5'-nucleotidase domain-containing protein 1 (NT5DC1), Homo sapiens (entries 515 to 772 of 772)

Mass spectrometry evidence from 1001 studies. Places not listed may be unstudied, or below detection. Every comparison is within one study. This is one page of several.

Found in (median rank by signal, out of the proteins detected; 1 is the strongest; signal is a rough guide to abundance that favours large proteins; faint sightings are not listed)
* acute myeloid leukemia cells; rank 2700 of 4300 (1 study)
* brain endothelial cells; rank 3800 of 8500 (1 study)
* DKFZ-BT40 cells; rank 3100 of 5600 (1 study)
* HFF-1 cells (Homo sapiens with Human betaherpesvirus 5); rank 2900 of 5100 (1 study)
* skeletal muscle myotubes; rank 2500 of 3600 (1 study)
* soleus muscle; rank 2800 of 4700 (2 studies, 2400 to 3300)
* nasal mucosa; rank 2600 of 4000 (1 study)
* MRC-5 cells (Homo sapiens with Simian adenovirus Y25 with Severe acute respiratory syndrome coronavirus 2); rank 3200 of 5900 (1 study)
* HFF-1 cells; rank 3100 of 5400 (3 studies, 2200 to 3800)
* heart; rank 2800 of 4400 (1 study)
* cancer-associated fibroblasts; rank 3400 of 6700 (2 studies, 2800 to 4000)
* iPSC-derived cardiac cells; rank 3500 of 6800 (1 study)
* kidney; rank 3100 of 5400 (2 studies, 2600 to 3600)
* HCT-15 cells; rank 3200 of 5900 (2 studies, 3000 to 3500)
* subcutaneous adipose tissue; rank 2700 of 3900 (2 studies, 1500 to 3800)
* cancer cell lines; rank 3500 of 6900 (2 studies, 2300 to 4700)
* OVSAHO cells; rank 3000 of 5000 (1 study)
* ovarian tumor; rank 3600 of 7300 (3 studies, 3300 to 3700)
* right atrium; rank 3100 of 5200 (2 studies, 2900 to 3200)
* 2-cell embryo; rank 3300 of 6100 (1 study)
* MDA-MB-231-LM2 cells; rank 3200 of 5600 (1 study)
* liver sinusoidal endothelial cells; rank 3500 of 6800 (1 study)
* peripheral blood leukocytes; rank 2700 of 4100 (1 study)
* CaOV3 cells; rank 3000 of 5000 (1 study)
* urinary bladder; rank 2900 of 4600 (1 study)
* monocyte-derived mature dendritic cells (Homo sapiens with Human alphaherpesvirus 2); rank 2700 of 3900 (1 study)
* H4 cells; rank 3100 of 5100 (1 study)
* NB1 cells; rank 3900 of 8300 (2 studies, 3300 to 4500)
* thyroid gland; rank 2700 of 4000 (1 study)
* endothelial colony forming cells; rank 4000 of 8300 (1 study)
* HD-MB03 cells; rank 2900 of 4300 (2 studies, 2200 to 3500)
* iPSC-derived cardiomyocytes; rank 3500 of 6400 (4 studies, 1200 to 4100)
* ML-2 cells; rank 3300 of 5800 (1 study)
* blood platelets; rank 2800 of 4100 (1 study)
* induced neurons; rank 4000 of 8100 (2 studies, 3200 to 4700)
* pluripotent stem cell-derived neurons; rank 2800 of 4100 (1 study)
* gingival fibroblasts (Homo sapiens with Human alphaherpesvirus 1); rank 3200 of 5200 (1 study)
* intermediate monocytes; rank 2900 of 4100 (1 study)
* exocrine pancreas parenchyma; rank 3500 of 5900 (1 study)
* germinal vesicle oocytes; rank 3500 of 6000 (1 study)
* A1847 cells; rank 3000 of 4400 (1 study)
* organotypic epidermis; rank 3700 of 6700 (1 study)
* AMO-1 cells; rank 3400 of 5300 (1 study)
* synovial membrane; rank 3900 of 7000 (1 study)
* liver endothelial cells; rank 4300 of 8400 (1 study)
* UT-7 cells; rank 3600 of 5900 (1 study)
* fibroblasts (Homo sapiens with Human betaherpesvirus 5); rank 3900 of 6900 (1 study)
* kidney endothelial cells; rank 4300 of 8500 (1 study)
* SK-MEL-147 cells; rank 4200 of 8000 (1 study)
* skin tumor; rank 3800 of 6500 (1 study)
* medulloblastoma; rank 4200 of 7700 (2 studies, 3200 to 5200)
* brain organoids (Homo sapiens with Oropouche virus); rank 3500 of 5200 (1 study)
* hepatic stellate cells; rank 3900 of 6400 (1 study)
* telencephalic organoids; rank 3700 of 5900 (1 study)
* iPSC-derived astrocytes; rank 4000 of 6900 (2 studies, 3500 to 4500)
* peripheral blood leukemia cells; rank 3700 of 5700 (2 studies, 3500 to 3900)
* KG-1 cells; rank 3900 of 6000 (1 study)
* umbilical vein endothelial cells; rank 3700 of 5400 (3 studies, 1200 to 3700)
* cardiac endothelial cells; rank 4600 of 8400 (1 study)
* lung endothelial cells; rank 4700 of 8500 (1 study)
* skin fibroblasts; rank 4100 of 6500 (2 studies, 2500 to 5700)
* pleura; rank 3800 of 5500 (1 study)
* MD55A3 cells; rank 4500 of 7700 (1 study)
* iPSC-derived endothelial cells; rank 4200 of 6700 (1 study)
* valve interstitial cells; rank 4400 of 7600 (1 study)
* tumor; rank 4000 of 6200 (1 study)
* interventricular septum; rank 3800 of 5400 (1 study)
* blood outgrowth endothelial cells; rank 4700 of 8300 (1 study)
* mesangial cells; rank 4300 of 6800 (1 study)
* fibroblasts; rank 4500 of 7300 (3 studies, 1900 to 4500)
* iPSC-derived neuronal cells; rank 4600 of 7600 (1 study)
* pancreatic neuroendocrine neoplasm; rank 4500 of 7000 (1 study)
* cardiac organoids; rank 4500 of 6600 (1 study)
* iPSC-derived neural cells; rank 5000 of 8300 (1 study)
* OV231 cells; rank 4800 of 7200 (1 study)
* TIG-3 cells; rank 4600 of 6700 (1 study)
* medulloblastoma tumor; rank 5300 of 8300 (1 study)
* foreskin fibroblasts; rank 5000 of 7200 (1 study)

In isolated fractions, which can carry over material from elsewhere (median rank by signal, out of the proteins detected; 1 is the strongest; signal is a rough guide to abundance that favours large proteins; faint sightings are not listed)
* KM12L4a cells, culture medium; rank 200 of 2700 (1 study)
* RT4 cells, amyloid fraction; rank 230 of 1300 (1 study)
* LS1034 cells, culture medium; rank 590 of 5700 (1 study)
* SW480 cells, culture medium; rank 620 of 5100 (1 study)
* PANC-1 cells, culture medium; rank 500 of 2800 (1 study)
* fibroblasts, cytosol (Homo sapiens with Murine respirovirus); rank 790 of 5900 (1 study)
* fibroblasts, cytosol; rank 830 of 6100 (1 study)
* C-33 A cells, cytoplasm; rank 540 of 2300 (1 study)
* MIA PaCa-2 cells, soluble fraction; rank 500 of 2000 (1 study)
* HEK293 cells, culture medium; rank 530 of 1900 (2 studies, 330 to 730)
* Huh7 cells, cytoplasm; rank 940 of 5700 (1 study)
* HEK293F cells, cytoplasm; rank 950 of 5700 (1 study)
* glioblastoma cells, culture medium; rank 620 of 2400 (1 study)
* SiHa cells, cytoplasm; rank 600 of 2200 (1 study)
* MDA-MB-468 cells, culture medium; rank 680 of 2400 (1 study)
* HEK293 cells, cytosol; rank 810 of 3500 (1 study)
* HEK293F cells, cytosol; rank 760 of 2900 (1 study)
* HEK293 cells, soluble fraction; rank 960 of 4200 (1 study)
* naive pluripotent stem cells, chromatin; rank 1100 of 5600 (1 study)
* HCT116 cells, cytoplasm; rank 820 of 3000 (2 studies, 800 to 850)
* colorectal cancer cell lines, culture medium; rank 1100 of 4100 (1 study)
* lung cancer cell lines, culture medium; rank 1200 of 4100 (1 study)
* spinal cord, synaptoneurosomes; rank 1400 of 5500 (1 study)
* HEK293T cells, microsomes; rank 1800 of 6400 (1 study)

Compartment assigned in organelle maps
* cytosol; U2OS cells, Flp-In 293 cells, HEK293 cells, SGBS adipocytes, SGBS preadipocytes, CFBE41o- cells, A549 cells

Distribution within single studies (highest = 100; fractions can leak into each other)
* LCC2 cells 100, HCC1937 cells 92, SK-BR-3 cells 86, HCC1954 cells 79, down to BT-549 cells 40
* BT-20 cells 100, MCF7 cells 91, HCC1143 cells 86, CAL-51 cells 76, down to HCC1419 cells 46
* MDA-MB-468 cells 100, MDA-MB-453 cells 61, HCC1937 cells 61, HCC2157 cells 48, down to BT-549 cells 31
* induced pluripotent stem cells 100, embryoid bodies 85, foreskin fibroblasts 34
* SD-1 cells 100, SKM-1 cells 62, PL-21 cells 61, OCI-AML5 cells 56, down to ME-1 cells 3
* G-361 cells 100, RPMI-7951 cells 73, SH-4 cells 46, SK-MEL-1 cells 37, down to SK-MEL-3 cells 23
* CCRF-SB cells 100, COG-LL-356h cells 97, REH cells 69, TANOUE cells 68, down to ALL-PO cells 10
* SU.86.86 cells 100, COR-L24 cells 53, TT cells 48, KYSE-270 cells 36
* induced pluripotent stem cells 100, iPSC-derived endothelial cells 19, HUVEC 18
* HEK293T cells 100, CAL-33 cells 89, Jurkat cells 71, SK-N-AS cells 34
* adipocytes 100, white adipose tissue 73, stromal vascular fraction 41
* PLC/PRF/5 cells 100, HuH-1 cells 71, SNU-387 cells 71, Huh7 cells 62, down to SNU-182 cells 11
* A431 cells 100, SK-MEL-2 cells 90, MCF7 cells 71, NCI-H2030 cells 69, down to SK-MEL-147 cells 14
* PANC-1 cells 100, HPAC cells 79, AsPC-1 cells 69, Panc 10.05 cells 47, down to SW1990 cells 29
* PLC/PRF/5 cells 100, HuH-1 cells 72, SNU-387 cells 71, Huh7 cells 63, down to SNU-182 cells 11
* SK-OV-3 cells 100, NIH:OVCAR-3 cells 71, JHOC-5 cells 57, KURAMOCHI cells 52, down to A2780 cells 25
* fractions of neural stem cells: cytosol 100, whole 91, nucleus 26
* NOMO-1 cells 100, K562 cells 50, MOLM-16 cells 41
* fractions of HEK293T cells: whole 100, microsomes 56, SEC61b-positive ER membrane vesicles 33

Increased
* dBET6-resistant vs parental, in human A1847 ovarian cancer cells: 1.7× (n=4)
* thalidomide-degrader-resistant vs parental, in human A1847 ovarian cancer cells: 1.6× (n=4)
* EBV infection (14 days) vs uninfected, in primary B cells isolated from human peripheral blood and cultured: 1.7× (n=3)
* EBV infection (28 days) vs uninfected, in primary B cells isolated from human peripheral blood and cultured: 2.3× (n=3)
* SARS-CoV-2 infection (24 h) vs mock, in human Calu-3 cells: 2.3× (n=3)
* conversion into adipocyte-like cells vs non-converted fibroblasts, in normal human dermal fibroblasts cultured in vitro: 1.5× (n=6)
* rosiglitazone vs solvent control, in adipocytes differentiated in culture from stromal vascular fraction cells of human subcutaneous adipose tissue: 1.9× (n=7)
* neoplastic parenchyma vs histologically healthy acinar parenchyma, in microdissected parenchymal regions of pancreas from pancreatic ductal adenocarcinoma patients: 3.2× (n=9)
* day 12 of hepatogenic differentiation vs day 0 undifferentiated, in human induced pluripotent stem cells undergoing hepatogenic differentiation: 1.7× (n=4)
* HNF4A DNA-binding domain deletion vs wild type, at day 16, in immature hepatocytes (day 16 of differentiation) derived from human embryonic stem cells: 2.5× (n=4)
* iPSC 201B7 vs parental dermal fibroblasts, in human induced pluripotent stem cells 201B7 vs human dermal fibroblasts HDF1388 in culture: 3.1× (n=3)
* IFNγ plus LPS (48 h) vs untreated, in macrophages differentiated from human induced pluripotent stem cells: 3.1× (n=3)
* IFNγ plus LPS vs IL-4 (48 h), in macrophages differentiated from human induced pluripotent stem cells: 3.1× (n=3)
* radioresistant vs parental (radiosensitive), in human MDA-MB-231 triple-negative breast cancer cells: 1.6× (n=3)
* 5 uM brequinar (7 days) vs DMSO, in human PaTu-8902 pancreatic cancer cells: 1.7× (n=3)
* ERAP1 inhibitor compound 3 (10 µM, 6 days) vs DMSO control, in human THP-1 leukemia cells: 2× (n=3)
* 2% DMSO vs N2B27 medium without DMSO, in human naive pluripotent stem cells differentiated in 2D culture toward trophectoderm: 1.8×
* 1 nM R1881 for 28 h vs DMSO, in human VCaP prostate cancer cells after 2 days in hormone-deprived medium: 1.8× (n=3)
* miR-141 overexpression vs scrambled control, in human WPMY-1 prostate stromal cells: quantified only in miR-141 overexpression (n=3)

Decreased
* term vs second trimester gestation, in extracellular vesicles isolated from human amniotic fluid: 4.6× (n=6)
* BT-549 triple-negative breast cancer cells vs non-tumorigenic MCF-10A cells, in human BT-549 breast cancer cells vs human MCF-10A breast epithelial cells: 5.1× (n=9)
* cortical organoids (IDMA medium) vs undifferentiated iPSCs, in 10-week cortical organoids differentiated from human induced pluripotent stem cells vs human induced pluripotent stem cells (UCLiOO017-A-1 line): 10× (n=3)
* cortical organoids (BrainPhys medium) vs undifferentiated iPSCs, in 10-week cortical organoids differentiated from human induced pluripotent stem cells vs human induced pluripotent stem cells (UCLiOO017-A-1 line): 11× (n=3)
* 120 days of differentiation vs undifferentiated stem cells, in human neocortex-derived neuroepithelial stem cell cultures: 2× (n=2)
* embryoid body differentiation vs undifferentiated stem cells, in embryoid bodies differentiated from human HS980 embryonic stem cells vs human HS980 embryonic stem cells: 1.4× (n=3)
* doxycycline-induced EWSR1-FLI1 knockdown vs untreated, in human EW-22 Ewing sarcoma cells with doxycycline-inducible EWSR1-FLI1 shRNA: 1.5× (n=3)
* invasive carcinoma vs FOXJ1-negative epithelium, in laser-microdissected epithelial cells from human fallopian tube lesions and high-grade serous carcinoma: 2.1× (n=6)
* cPDS vs untreated, in human HEK293T cells: 1.6× (n=5)
* TIMMDC1 knockout vs wild type, in human HEK293T cells: 1.5× (n=3)
* MG132 (from 2 h after infection) vs no MG132, in vaccinia virus infection at 12 h, in human HFFF-TERT fibroblasts: 1.4× (n=3)
* ionizing radiation-induced senescence vs proliferating cells, in human hTERT RPE-1 retinal pigment epithelial cells: 1.6× (n=4)
* MERS-CoV infection (24 h) vs mock, in human Huh7 hepatoma cells: 1.4× (n=3)
* day 7 vs day 0 of differentiation, in human imBMEP-A immortalized bone marrow erythroid progenitor cells: 3.3× (n=8)
* induced hepatocytes vs iPSCs, both control, in induced hepatocytes differentiated from human iPSCs in culture vs human induced pluripotent stem cells: 1.7× (n=5)
* Ngn2-induced neurons (18 days) vs hiPSCs, in human hiPSC-derived Ngn2-induced neurons vs human hiPSCs: 7.8× (n=2)
* day 4 vs day 0 of neuronal differentiation, in H9 human embryonic stem cells differentiating into induced neurons by NGN2 induction: 1.4× (n=2)
* day 6 vs day 0 of neuronal differentiation, in H9 human embryonic stem cells differentiating into induced neurons by NGN2 induction: 1.9× (n=2)
* day 8 vs day 0 of neuronal differentiation, in H9 human embryonic stem cells differentiating into induced neurons by NGN2 induction: 2.4× (n=2)
* day 10 vs day 0 of neuronal differentiation, in H9 human embryonic stem cells differentiating into induced neurons by NGN2 induction: 3× (n=2)
* day 12 vs day 0 of neuronal differentiation, in H9 human embryonic stem cells differentiating into induced neurons by NGN2 induction: 3.7× (n=2)
* 9 days of differentiation vs undifferentiated iPSCs, in human iPSC-derived NGN2-induced glial-free excitatory neurons (igNeurons) differentiated from iPSCs: 3.6× (n=3)
* day 7 of neuronal induction vs undifferentiated iPSCs, in human iPSC-derived cells carrying doxycycline-inducible NGN2, cultured feeder-free: 3.2× (n=3)
* day 14 of neuronal induction vs undifferentiated iPSCs, in human iPSC-derived cells carrying doxycycline-inducible NGN2, cultured feeder-free: 3.2× (n=3)
* aneurysm tissue without thrombus vs control aorta, in infrarenal abdominal aorta tissue from human adults: 1.7× (n=5)
* day 60 vs day 5 of maturation, wild type, in human iPSC-derived cardiomyocytes: 9.8× (n=3)
* day 60 vs day 5 of maturation, cTnC D65A mutant, in human iPSC-derived cardiomyocytes: 6× (n=3)
* iPSC-derived endothelial cells (day 21) vs undifferentiated iPSCs, in human iPSC-derived endothelial cells vs human induced pluripotent stem cells: 3.5× (n=3)
* day 7 of neuronal differentiation vs undifferentiated iPSCs, in human KOLF2.1J iPSCs differentiated into neurons in culture: 11× (n=5)
* day 10 of neuronal differentiation vs undifferentiated iPSCs, in human KOLF2.1J iPSCs differentiated into neurons in culture: 8.9× (n=5)
* day 14 of neuronal differentiation vs undifferentiated iPSCs, in human KOLF2.1J iPSCs differentiated into neurons in culture: 7.3× (n=5)
* day 21 of neuronal differentiation vs undifferentiated iPSCs, in human KOLF2.1J iPSCs differentiated into neurons in culture: 7× (n=5)
* day 28 of neuronal differentiation vs undifferentiated iPSCs, in human KOLF2.1J iPSCs differentiated into neurons in culture: 6.6× (n=5)
* day 3 vs day 0 of doxycycline-induced NGN3 differentiation, in human NGN3-inducible iPSC-derived neurons (NGN3m line) differentiated in culture: 1.5× (n=3)
* day 5 vs day 0 of doxycycline-induced NGN3 differentiation, in human NGN3-inducible iPSC-derived neurons (NGN3m line) differentiated in culture: 3.8× (n=3)
* day 5 vs day 3 of doxycycline-induced NGN3 differentiation, in human NGN3-inducible iPSC-derived neurons (NGN3m line) differentiated in culture: 2.3× (n=3)
* day 7 of differentiation vs day 0 iPSCs, in human Ff-I01 iPSCs differentiated into hepatocyte-like cells in 2D culture: 1.6× (n=3)
* day 9 of differentiation vs day 0 iPSCs, in human Ff-I01 iPSCs differentiated into hepatocyte-like cells in 2D culture: 1.7× (n=3)
* day 11 of differentiation vs day 0 iPSCs, in human Ff-I01 iPSCs differentiated into hepatocyte-like cells in 2D culture: 2.6× (n=3)
* day 13 of differentiation vs day 0 iPSCs, in human Ff-I01 iPSCs differentiated into hepatocyte-like cells in 2D culture: 3.7× (n=3); this study has 2 more such comparisons
* basal-out suspension culture vs Matrigel culture, both in differentiation medium for 6 days, in human jejunal enteroids derived from adult stem cells: 1.7× (n=4)
* chronic BRAF-inhibitor resistant vs parental, both DMSO-treated, in human K029A melanoma cells: 1.4× (n=3)
* PMA vs untreated, in SNORD91A-inactivated cells, in human K562 cells with SNORD91A gene inactivated: 1.7× (n=4)
* hepatocellular carcinoma tumor vs adjacent non-tumor tissue, in liver tissue from patients with hepatocellular carcinoma: 1.9× (n=124)
* hepatocellular carcinoma tumor vs adjacent non-tumorous liver, in immune cell-depleted cell pellets (tumor, hepatocyte and stromal cells) from liver tissue of patients with hepatocellular carcinoma: 3.4× (n=29)
* day 15 of differentiation vs day 0, wild type, in human LUHMES cells differentiated towards neurons in culture: 2.4× (n=3)
* fibrotic honeycomb airways vs non-fibrotic control airways, in airway cells laser-microdissected from human lung tissue sections: 1.5× (n=6)
* TGF-β1 (10 days) vs untreated, in human MCF10A cells: 1.3× (n=2)
* palbociclib (7 days) vs DMSO, in serum-containing medium, in human MDA-MB-231 breast cancer cells: 1.6× (n=2)
* palbociclib (7 days) vs DMSO, serum-free medium for the last 24 h, in human MDA-MB-231 breast cancer cells: 1.7× (n=3)
* palbociclib (7 days) vs DMSO, in serum-free culture medium of human MDA-MB-231 breast cancer cells: 1.3× (n=3)
* Plasmax vs DMEM culture medium, in human MDA-MB-231BR breast cancer cells: quantified only in DMEM (n=3)
* day 21 neural stem cells vs day 0 iPSCs, in 3D neural stem cell spheroids derived from human SBAD2 iPSCs by neural induction vs human SBAD2 induced pluripotent stem cells: 1.7× (n=5)
* day 59 duct-like organoids vs day 13 pancreatic progenitors, in pancreatic cells differentiated in vitro from human embryonic stem cell line HUES8: 1.3× (n=3)
* PC3 prostate cancer cells vs benign RWPE-1 cells, both in MEM, in human PC3 prostate cancer cells vs human RWPE-1 benign prostate epithelial cells: 2× (n=3)
* compound T (48 h) vs DMSO, in human PC3 cells: 1.6× (n=3)
* β-boswellic acid (50 µM, 48 h) vs untreated, in human PC-3 prostate cancer cells: 1.5× (n=3)
* castration-resistant VCaP-CR vs hormone-naive VCaP tumours, in orthotopic tumours from human VCaP prostate cancer cells grown in the prostate of male nude mice: 2.1× (n=3)
* day 3 vs day 0 of neuronal induction, 2D culture, in human ReNcell neural stem cells differentiated into neurons: 1.8× (n=2)
* day 8 vs day 0 of neuronal induction, 2D culture, in human ReNcell neural stem cells differentiated into neurons: 1.5× (n=2)
* day 18 vs day 0 of neuronal induction, 2D culture, in human ReNcell neural stem cells differentiated into neurons: 1.8× (n=2)
* day 18 vs day 0 of neuronal induction, 3D culture, in human ReNcell neural stem cells differentiated into neurons: 1.5× (n=2)
* HFrEF with right ventricular dysfunction vs non-failing donor hearts, in right ventricular myocardium of human hearts: 1.7× (n=10)
* differentiated vs undifferentiated, wild type, in human SH-SY5Y neuroblastoma cells: 1.6× (n=3)
* FB23-2 (8 µM, 24 h) vs DMSO, in patient-derived SU-DIPGXIII diffuse midline glioma cells: 1.5× (n=3)
* MZ1-resistant vs parental, in human SUM159 breast cancer cells: 1.6× (n=4)
* oxaliplatin vs untreated, both with scramble siRNA, in human SW620 colorectal cancer cells: 7.6× (n=3)
* oxaliplatin vs untreated, both with OGT knockdown, in human SW620 colorectal cancer cells: 2.8× (n=3)
* day 60 vs day 40, in intact dorsal forebrain-enriched telencephalic organoids grown from human H9 embryonic stem cells: 1.4× (n=3)
* Sertoli cell only syndrome vs obstructive azoospermia with normal spermatogenesis, in formalin-fixed paraffin-embedded testis biopsies from men with azoospermia: 3× (n=9)
* Sertoli cell only syndrome vs hypospermatogenesis, in formalin-fixed paraffin-embedded testis biopsies from men with azoospermia: 2.1× (n=9)
* 20 nm ammonium gold nanoparticles (15 µg/mL, 24 h) vs untreated, in undifferentiated human THP-1 monocytic cells: 2× (n=3)
* PMA-differentiated M0 macrophages vs undifferentiated THP-1 monocytes, in PMA-differentiated human THP-1 macrophages vs human THP-1 cells: 2.3× (n=3)
* TBXT-inhibiting DARPin D4 vs control DARPin E3_5, both with non-targeting sgRNA, in human UM-Chor1 chordoma cells expressing Cas9: 2.3× (n=3)
* TBXT-inhibiting DARPin D4 vs control DARPin E3_5, both with IGFBP3 knockout, in human UM-Chor1 chordoma cells expressing Cas9: 2.2× (n=3)
* TA shRNA knockdown vs no knockdown, both with doxycycline for 9 days, in human WaGa Merkel cell carcinoma cells: 3.3× (n=3)
* TA shRNA knockdown vs wild type (10 days), in human WaGa Merkel cell carcinoma cells: 3.1× (n=3)

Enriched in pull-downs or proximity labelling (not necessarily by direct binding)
* ARNTL pull-down vs IgG, enzalutamide-resistant 42D cells, in RIME pull-downs from human 42D enzalutamide-resistant prostate cancer cells: quantified only in ARNTL 42D (n=4)
* GlcNAz labeling vs no GlcNAz, in GlcNAz click-chemistry pull-downs from human HEK293T cells: 6× (n=3)
* Ap3A photoaffinity probe with UV vs beads only, in streptavidin pull-downs from human HEK293T cell lysate: quantified only in Ap3A probe (n=3)
* Ap3A photoaffinity probe vs control compound con-1, in streptavidin pull-downs from human HEK293T cell lysate: quantified only in Ap3A probe (n=3)
* Ap3A photoaffinity probe with UV vs without UV, in streptavidin pull-downs from human HEK293T cell lysate: quantified only in Ap3A probe (n=3)
* APEX2-SEC13 vs APEX2 alone, in TECPR2 mutant cells, in human 293T cells expressing APEX2 alone or APEX2-tagged ER exit site components: quantified only in MUT SEC13 (n=4)
* APEX2-SEC31A vs APEX2 alone, in TECPR2 mutant cells, in human 293T cells expressing APEX2 alone or APEX2-tagged ER exit site components: quantified only in MUT SEC31A (n=4)
* WEL028 (1 µM, 48 h) probe pull-down vs DMSO vehicle, FES S700C knock-in, in WEL028 probe streptavidin pull-downs from human HL-60 cells differentiated towards macrophages with PMA (16 nM, 48 h): quantified only in S700C WEL028 (n=3)
* probe 12 pull-down vs DMSO, in streptavidin pull-downs from human RAMOS cells labelled in cells with an alkyne probe: quantified only in acrylamide probe 12 (n=3)
* APEX2-CCNF biotinylation with biotin-phenol vs without biotin-phenol, in streptavidin pull-downs from human SH-SY5Y cells stably expressing myc-APEX2-CCNF: quantified only in with biotin-phenol (n=3)
* biotin-labelled surface pull-down vs no-biotin control, in surface-biotinylated proteins from human U-87 MG glioblastoma cells: quantified only in U87 biotin (n=3)
* surface-biotinylated capture vs control capture, hypoxia, in streptavidin pull-downs from human U87MG glioma cells: 12× (n=3)

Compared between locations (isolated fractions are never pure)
* primary adipocytes vs stromal vascular fraction, in Homo sapiens: 2.3× higher (n=7)
* density fraction 4 (endo-lysosomal-enriched EVs) vs fraction 1 (plasma membrane-enriched EVs), in extracellular vesicles isolated by density gradient from postmortem brain tissue of individuals with Alzheimer's disease: 1.7× lower (n=8)
* nucleus vs cytosol, resting cells, in Homo sapiens CD4+ T cells: 5× lower (n=3)
* membrane/organelle fraction vs cytosol, resting cells, in Homo sapiens CD4+ T cells: 3.3× lower (n=3)
* isolated cerebral vessels vs bulk cortical tissue, in cortical brain tissue of healthy adult humans: 5.8× lower (n=4)
* nucleus vs cytoplasm in mock-infected cells, in Homo sapiens cultured cells: 11× lower (n=4)
* supermeres vs extracellular vesicle pellet, 2D culture, in conditioned medium of human DiFi colorectal cancer cells: quantified only in Supermere 2D (n=3)
* supermeres vs extracellular vesicle pellet, 3D culture, in conditioned medium of human DiFi colorectal cancer cells: quantified only in Supermere 3D (n=3)
* embryonic stem cells vs foreskin fibroblasts, in Homo sapiens: quantified only in hESCs (n=3)
* FOXJ1-positive vs FOXJ1-negative epithelium, in laser-microdissected epithelial cells from human fallopian tube lesions and high-grade serous carcinoma: 1.8× higher (n=25)
* fibroblasts vs iPSCs, in Homo sapiens: 2.9× lower (n=3)
* foreskin fibroblasts vs H9 embryonic stem cells, in Homo sapiens: 1.7× lower (n=3)
* foreskin fibroblasts vs HS980 embryonic stem cells, in Homo sapiens: 1.6× lower (n=3)
* HCT116 vs HCT15 cells, both with BSA vehicle, in Homo sapiens: 2.2× higher (n=6)
* nuclear fraction vs cytoplasmic fraction, in Homo sapiens HEK293F cells: 3.5× lower (n=4)
* microsomes vs cell lysate, in human HEK293T cells expressing cleavable epitope-tagged REEP5: 1.4× lower (n=3)
* microsomes vs cell lysate, in human HEK293T cells expressing cleavable epitope-tagged SEC61b: 1.8× lower (n=3)
* HepG2 cells vs PH5CH hepatocytes, in Homo sapiens: 2.1× higher (n=3)
* HLE cells vs PH5CH hepatocytes, in Homo sapiens: 2.4× higher (n=3)
* HUVECs vs iPSCs, in Homo sapiens: 4.2× lower (n=3)
* MCF-7 vs HEK293 cells, in Homo sapiens: 2× higher (n=3)
* nucleus vs whole cell input, in human neural stem cells: 3× lower (n=4)
* nucleus vs cytosol, in human neural stem cells: 3.8× lower (n=4)
* hSYN1::dTomato+ neurons vs SOX2::EGFP+ progenitors at day 40, in Homo sapiens: 2.6× lower (n=3)
* PC3 vs 22RV1 cells, both vehicle controls in full medium, in Homo sapiens: 1.8× lower (n=2)
* RKO cells vs iPSCs, in Homo sapiens: 1.7× lower (n=3)
* whole adipose tissue vs stromal vascular fraction, in Homo sapiens: 1.8× higher (n=7)

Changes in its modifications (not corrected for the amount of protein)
* S454 phosphorylation (Q5TFE4): vvDD-IL2 vaccinia virus infection vs mock, in human PANC-1 pancreatic carcinoma cells: 2.2× higher (n=4)